## Protein content of wild-type mouse epididymal spermatozoa (1 to 218 of 5252)

Spermatozoa were flushed or allowed to swim out from the epididymides of adult wild-type C57BL/6J mice and lysed whole for label-free proteomics. These mice were controls for a Tekt1 knockout line in a study of proteins that build and regulate the sperm flagellar axoneme.

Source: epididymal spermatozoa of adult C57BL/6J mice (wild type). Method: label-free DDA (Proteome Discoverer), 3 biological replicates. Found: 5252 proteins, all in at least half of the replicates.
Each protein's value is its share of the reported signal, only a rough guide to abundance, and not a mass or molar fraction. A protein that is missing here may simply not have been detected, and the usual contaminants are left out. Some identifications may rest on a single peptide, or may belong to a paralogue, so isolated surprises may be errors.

gene	accession	protein name	abundance (%)
Ldhc	P00342	L-lactate dehydrogenase C chain	4.8
Oxct2a	Q9JJN4	Succinyl-CoA:3-ketoacid coenzyme A transferase 2A, mitochondrial	3.3
Pebp1	P70296	Phosphatidylethanolamine-binding protein 1	2.8
Pgk2	P09041	Phosphoglycerate kinase 2	2.5
Hk1	P17710	Hexokinase-1	2.3
Slc2a3	P32037	Solute carrier family 2, facilitated glucose transporter member 3	1.7
Ldhal6b	Q8BVP2	L-lactate dehydrogenase	1.7
Pgam2	O70250	Phosphoglycerate mutase 2	1.6
Tubb4b	P68372	Tubulin beta-4B chain	1.5
Atp5f1b	P56480	ATP synthase F(1) complex catalytic subunit beta, mitochondrial	1.4
Sucla2	Q9Z2I9	Succinate--CoA ligase [ADP-forming] subunit beta, mitochondrial	1.2
Akr1b7	P21300	Aldo-keto reductase family 1 member B7	1.2
Atp5f1a	Q03265	ATP synthase F(1) complex subunit alpha, mitochondrial	1.2
Slc25a31	Q3V132	ADP/ATP translocase 4	1.2
Sord	Q64442	Sorbitol dehydrogenase	1.1
Aco2	Q99KI0	Aconitate hydratase, mitochondrial	0.97
Zp3r	G3X970	Zona pellucida 3 receptor	0.79
Csl	Q80X68	Citrate synthase	0.77
Pdhb	Q9D051	Pyruvate dehydrogenase E1 component subunit beta, mitochondrial	0.74
Acrbp	Q3V140	Acrosin-binding protein	0.7
Cyct	P00015	Cytochrome c, testis-specific	0.68
Gpi	P06745	Glucose-6-phosphate isomerase	0.67
Mtco2	P00405	Cytochrome c oxidase subunit 2	0.66
Pdha2	P35487	Pyruvate dehydrogenase E1 component subunit alpha, testis-specific form, mitochondrial	0.64
Ak1	Q9R0Y5	Adenylate kinase isoenzyme 1	0.64
Tuba3a	P05214	Tubulin alpha-3 chain	0.62
Hspd1	P63038	60 kDa heat shock protein, mitochondrial	0.6
Mdh2	P08249	Malate dehydrogenase, mitochondrial	0.55
Aldoa	A6ZI44	Fructose-bisphosphate aldolase	0.54
Uqcrc1	Q9CZ13	Cytochrome b-c1 complex subunit 1, mitochondrial	0.53
Sccpdh	Q8R127	Saccharopine dehydrogenase-like oxidoreductase	0.5
Ywhaz	P63101	14-3-3 protein zeta/delta	0.48
Suclg1	Q9WUM5	Succinate--CoA ligase [ADP/GDP-forming] subunit alpha, mitochondrial	0.47
Zpbp	Q5NC84	Zona pellucida binding protein	0.47
Crat	H7BX88	Carnitine acetyltransferase	0.46
Actb	P60710	Actin, cytoplasmic 1	0.45
Acot9	Q9R0X4	Acyl-coenzyme A thioesterase 9, mitochondrial	0.45
Eno1	P17182	Alpha-enolase	0.45
Atp1a4	Q9WV27	Sodium/potassium-transporting ATPase subunit alpha-4	0.44
Cox4i1	P19783	Cytochrome c oxidase subunit 4 isoform 1, mitochondrial	0.43
Acrv1	P50289	Acrosomal protein SP-10	0.43
Dld	O08749	Dihydrolipoyl dehydrogenase, mitochondrial	0.42
Sdha	Q8K2B3	Succinate dehydrogenase [ubiquinone] flavoprotein subunit, mitochondrial	0.42
Acsl1	D3Z041	Long-chain-fatty-acid--CoA ligase	0.39
Ogdh	Q60597	2-oxoglutarate dehydrogenase complex component E1	0.38
Spaca1	Q9DA48	Sperm acrosome membrane-associated protein 1	0.36
Dnpep	Q3TVK3	Aspartyl aminopeptidase	0.36
Cox6c	Q9CPQ1	Cytochrome c oxidase subunit 6C	0.35
Acat1	Q8QZT1	Acetyl-CoA acetyltransferase, mitochondrial	0.32
Ca4	Q64444	Carbonic anhydrase 4	0.31
Pfkp	Q8C605	ATP-dependent 6-phosphofructokinase	0.31
Sod1	P08228	Superoxide dismutase [Cu-Zn]	0.31
Uqcrc2	Q9DB77	Cytochrome b-c1 complex subunit 2, mitochondrial	0.3
Crisp1	Q03401	Cysteine-rich secretory protein 1	0.3
Cct2	P80314	T-complex protein 1 subunit beta	0.29
Atp2b4	E9Q828	Calcium-transporting ATPase	0.28
Nmes1	Q810Q5	Normal mucosa of esophagus-specific gene 1 protein	0.27
Idh3a	A0A1L1STE6	Isocitrate dehydrogenase	0.27
Got2	P05202	Aspartate aminotransferase, mitochondrial	0.26
Bsg	K3W4Q8	Basigin	0.26
Hspa5	P20029	Endoplasmic reticulum chaperone BiP	0.26
Hadha	Q8BMS1	Trifunctional enzyme subunit alpha, mitochondrial	0.26
Sdhb	Q9CQA3	Succinate dehydrogenase [ubiquinone] iron-sulfur subunit, mitochondrial	0.26
Il4i1	O09046	L-amino-acid oxidase	0.25
Acr	P23578	Acrosin	0.25
Cct3	P80318	T-complex protein 1 subunit gamma	0.25
Cct5	P80316	T-complex protein 1 subunit epsilon	0.25
Cycs	P62897	Cytochrome c, somatic	0.25
Dlat	Q8BMF4	Dihydrolipoyllysine-residue acetyltransferase component of pyruvate dehydrogenase complex, mitochondrial	0.25
Vcp	Q01853	Transitional endoplasmic reticulum ATPase	0.24
Cs	Q9CZU6	Citrate synthase, mitochondrial	0.24
Mpc2	Q9D023	Mitochondrial pyruvate carrier 2	0.24
Tkfc	Q8VC30	Triokinase/FMN cyclase	0.24
Slc25a3	Q8VEM8	Solute carrier family 25 member 3	0.23
Ment	Q569E4	Protein MENT	0.23
Pdia3	P27773	Protein disulfide-isomerase A3	0.23
Lyzl6	Q9DA11	Lysozyme-like protein 6	0.23
Zan	E9PWQ7	Zonadhesin	0.23
Cct8	P42932	T-complex protein 1 subunit theta	0.23
Tcp1	P11983	T-complex protein 1 subunit alpha	0.22
H2ac25	Q8BFU2	Histone H2A type 3	0.21
Fbp1	Q9QXD6	Fructose-1,6-bisphosphatase 1	0.21
Tmem210	Q9D2F0	Transmembrane protein 210	0.21
Mroh2b	Q7M6Y6	Maestro heat-like repeat-containing protein family member 2B	0.21
Odf2	A3KGW0	Outer dense fiber protein 2	0.21
Hspa2	P17156	Heat shock-related 70 kDa protein 2	0.21
Aldh1a1	P24549	Aldehyde dehydrogenase 1A1	0.21
Tpp2	Q64514	Tripeptidyl-peptidase 2	0.2
Hadhb	Q99JY0	Trifunctional enzyme subunit beta, mitochondrial	0.2
Uqcrb	Q9CQB4	Cytochrome b-c1 complex subunit 7	0.2
Man2b2	O54782	Epididymis-specific alpha-mannosidase	0.19
Ak2	Q9WTP6	Adenylate kinase 2, mitochondrial	0.19
Arsa	P50428	Arylsulfatase A	0.19
Spaca3	Q9D9X8	Sperm acrosome membrane-associated protein 3	0.19
Lrrc37	A2A9H6	Leucine rich repeat containing 37	0.19
Mpi	Q924M7	Mannose-6-phosphate isomerase	0.19
Cct6a	Q52KG9	Chaperonin containing TCP1 subunit 6A	0.18
Cct7	P80313	T-complex protein 1 subunit eta	0.18
Calr	P14211	Calreticulin	0.18
Pkm	P52480	Pyruvate kinase PKM	0.18
Prdx5	P99029	Peroxiredoxin-5, mitochondrial	0.18
Prkar2a	A0A0A6YX73	cAMP-dependent protein kinase type II-alpha regulatory subunit	0.18
Cuzd1	P70412	CUB and zona pellucida-like domain-containing protein 1	0.18
Gstm2	P15626	Glutathione S-transferase Mu 2	0.18
Cyc1	Q9D0M3	Cytochrome c1, heme protein, mitochondrial	0.18
Gapdh	P16858	Glyceraldehyde-3-phosphate dehydrogenase	0.18
Uqcrfs1	Q9CR68	Cytochrome b-c1 complex subunit Rieske, mitochondrial	0.18
Hsp90b1	P08113	Endoplasmin	0.17
Spesp1	Q9D5A0	Sperm equatorial segment protein 1	0.17
Dnah17	A2A520	Dynein, axonemal, heavy chain 17	0.17
Krt8	P11679	Keratin, type II cytoskeletal 8	0.16
Hspa9	P38647	Stress-70 protein, mitochondrial	0.16
Hspa1l	P16627	Heat shock 70 kDa protein 1-like	0.16
H4c1	P62806	Histone H4	0.16
Lrrc37a	B1AWG4	Leucine rich repeat containing 37A	0.15
Rab2a	P53994	Ras-related protein Rab-2A	0.15
Zpbp2	Q6X786	Zona pellucida-binding protein 2	0.15
Fahd2a	Q3TC72	Oxaloacetate tautomerase Fahd2a, mitochondrial	0.15
Dnah8	Q91XQ0	Dynein axonemal heavy chain 8	0.15
Spaca9	Q7TPM5	Sperm acrosome-associated protein 9	0.15
Cct4	P80315	T-complex protein 1 subunit delta	0.15
P4hb	P09103	Protein disulfide-isomerase	0.15
Cox6b2	Q80ZN9	Cytochrome c oxidase subunit 6B2	0.15
Sod2	P09671	Superoxide dismutase [Mn], mitochondrial	0.14
Me1	P06801	NADP-dependent malic enzyme	0.14
Izumo1	Q9D9J7	Izumo sperm-egg fusion protein 1	0.14
Atp5if1	E9PV44	ATPase inhibitor, mitochondrial	0.14
Ace	P09470	Angiotensin-converting enzyme	0.14
Ca2	P00920	Carbonic anhydrase 2	0.14
Nme1nme2	E9PZF0	Nucleoside diphosphate kinase	0.13
Hsp90aa1	P07901	Heat shock protein HSP 90-alpha	0.13
Plbd1	A0A0R4J0B2	Phospholipase B-like	0.13
Atp5pd	Q9DCX2	ATP synthase peripheral stalk subunit d, mitochondrial	0.13
Prkaca	P05132	cAMP-dependent protein kinase catalytic subunit alpha	0.13
Hspe1	Q64433	10 kDa heat shock protein, mitochondrial	0.12
Cisd1	Q91WS0	CDGSH iron-sulfur domain-containing protein 1	0.12
Rufy1	Q8BIJ7	RUN and FYVE domain-containing protein 1	0.12
Thnsl1	Q8BH55	Threonine synthase-like 1	0.12
Aldoart2	A6ZI47	Fructose-bisphosphate aldolase	0.12
Park7	Q99LX0	Parkinson disease protein 7 homolog	0.12
Serpina16	D3Z660	Serine (or cysteine) peptidase inhibitor, clade A (alpha-1 antiproteinase, antitrypsin), member 16	0.12
Dpep3	Q9DA79	Dipeptidase 3	0.12
Aldh6a1	Q9EQ20	Methylmalonate-semialdehyde/malonate-semialdehyde dehydrogenase [acylating], mitochondrial	0.12
L2hgdh	Q91YP0	L-2-hydroxyglutarate dehydrogenase, mitochondrial	0.12
Gpd2	Q64521	Glycerol-3-phosphate dehydrogenase, mitochondrial	0.12
Krt19	P19001	Keratin, type I cytoskeletal 19	0.12
Lap3	Q9CPY7	Cytosol aminopeptidase	0.12
Iars2	Q8BIJ6	Isoleucine--tRNA ligase, mitochondrial	0.12
Isoc2a	P85094	Isochorismatase domain-containing protein 2A	0.11
Atp5po	Q9DB20	ATP synthase peripheral stalk subunit OSCP, mitochondrial	0.11
Chdh	Q8BJ64	Choline dehydrogenase, mitochondrial	0.11
Izumo4	D3Z690	Izumo sperm-egg fusion protein 4	0.11
Hibadh	Q99L13	3-hydroxyisobutyrate dehydrogenase, mitochondrial	0.11
Cpt2	P52825	Carnitine O-palmitoyltransferase 2, mitochondrial	0.11
Ahcy	P50247	Adenosylhomocysteinase	0.11
Tppp2	Q0P5Y3	Tubulin polymerization-promoting protein family member 2	0.1
Ppp1r7	Q3UM45	Protein phosphatase 1 regulatory subunit 7	0.1
Pdhx	Q8BKZ9	Pyruvate dehydrogenase protein X component, mitochondrial	0.1
Akr1b1	P45376	Aldo-keto reductase family 1 member B1	0.1
Atp5f1c	Q8C2Q8	ATP synthase subunit gamma	0.1
Spaca5	A2AE20	Sperm acrosome-associated protein 5	0.1
Impa1	Q924B0	Inositol-1-monophosphatase	0.1
Cox6a1	P43024	Cytochrome c oxidase subunit 6A1, mitochondrial	0.1
Ppp1cc	P63087	Serine/threonine-protein phosphatase PP1-gamma catalytic subunit	0.099
Ndufs1	Q91VD9	NADH-ubiquinone oxidoreductase 75 kDa subunit, mitochondrial	0.098
Eef1g	Q9D8N0	Elongation factor 1-gamma	0.098
Psma2	P49722	Proteasome subunit alpha type-2	0.098
Fh	P97807	Fumarate hydratase, mitochondrial	0.096
Uchl3	Q9JKB1	Ubiquitin carboxyl-terminal hydrolase isozyme L3	0.096
Acta2	P62737	Actin, aortic smooth muscle	0.094
Aldh2	P47738	Aldehyde dehydrogenase, mitochondrial	0.094
Lyzl4	Q9D925	Lysozyme-like protein 4	0.094
Pdia6	Q3TML0	Protein disulfide-isomerase A6	0.092
Psmd2	Q8VDM4	26S proteasome non-ATPase regulatory subunit 2	0.092
Prdx1	P35700	Peroxiredoxin-1	0.09
Idh3b	Q91VA7	Isocitrate dehydrogenase	0.09
St13	F8WJK8	Suppression of tumorigenicity 13	0.089
Fhl4	Q8CDC8	Four and a half LIM domains 4	0.089
Hspa4l	P48722	Heat shock 70 kDa protein 4L	0.088
Krt7	Q9DCV7	Keratin, type II cytoskeletal 7	0.086
Tekt5	G5E8A8	Tektin-5	0.086
Naglu	O88325	Alpha-N-acetylglucosaminidase	0.085
Prdx6	Q6GT24	Peroxiredoxin-6	0.085
Cul3	Q9JLV5	Cullin-3	0.085
Abhd14b	E9QN99	Putative protein-lysine deacylase ABHD14B	0.085
Eef1a1	P10126	Elongation factor 1-alpha 1	0.084
Cox5b	P19536	Cytochrome c oxidase subunit 5B, mitochondrial	0.084
Clmn	Q8C5W0	Calmin	0.084
Pcx	G5E8R3	Pyruvate carboxylase	0.084
Lypd4	Q8BVP6	Ly6/PLAUR domain-containing protein 4	0.084
Ndufv1	D3YUM1	NADH dehydrogenase [ubiquinone] flavoprotein 1, mitochondrial	0.082
Gapdhs	Q64467	Glyceraldehyde-3-phosphate dehydrogenase, testis-specific	0.081
Gpx4	O70325	Phospholipid hydroperoxide glutathione peroxidase GPX4	0.081
Atp5mk	Q78IK2	ATP synthase F(0) complex subunit k, mitochondrial	0.08
Atp5mf	F8WHP8	ATP synthase subunit f, mitochondrial	0.08
Rps27a	P62983	Ubiquitin-ribosomal protein eS31 fusion protein	0.08
Npc2	Q9Z0J0	NPC intracellular cholesterol transporter 2	0.079
Psmd1	Q3TXS7	26S proteasome non-ATPase regulatory subunit 1	0.079
Dynll2	Q9D0M5	Dynein light chain 2, cytoplasmic	0.078
Myh11	A0A338P6K2	Myosin, heavy polypeptide 11, smooth muscle	0.077
Lyzl1	Q9CPX3	Lysozyme-like protein 1	0.077
Cabyr	Q9D424	Calcium-binding tyrosine phosphorylation-regulated protein	0.077
Fscb	E9QJV1	Fibrous sheath CABYR binding protein	0.076
Tprg1l	Q9DBS2	Tumor protein p63-regulated gene 1-like protein	0.075
Uqcrq	Q9CQ69	Cytochrome b-c1 complex subunit 8	0.075
Cox5a	P12787	Cytochrome c oxidase subunit 5A, mitochondrial	0.073
Psma1	Q9R1P4	Proteasome subunit alpha type-1	0.073
Bag6	Q9Z1R2	Large proline-rich protein BAG6	0.073
Acsbg2	Q2XU92	Long-chain-fatty-acid--CoA ligase ACSBG2	0.073
Psmc1	P62192	26S proteasome regulatory subunit 4	0.072
Wfdc15b	Q9JHY4	WAP four-disulfide core domain protein 15B	0.071
Psma4	Q9R1P0	Proteasome subunit alpha type-4	0.071
Hibch	Q8QZS1	3-hydroxyisobutyryl-CoA hydrolase, mitochondrial	0.07
Oxsm	Q9D404	3-oxoacyl-[acyl-carrier-protein] synthase, mitochondrial	0.07
Plb1	Q3TTY0	Phospholipase B1, membrane-associated	0.07
Usp7	F8VPX1	Ubiquitin carboxyl-terminal hydrolase 7	0.069
Cox7b2	Q9D2H1	Cytochrome c oxidase subunit 7B2	0.068
Psmd11	Q8BG32	26S proteasome non-ATPase regulatory subunit 11	0.067

Sperm-specific energy-metabolism proteins dominate, including LDHC, PGK2, testis cytochrome c and the sperm ADP/ATP translocase SLC25A31, alongside the glucose transporter GLUT3 and acrosomal proteins such as ZP3R, ACRBP and ACRV1. Tubulins are prominent, as expected for a cell built around a long axoneme.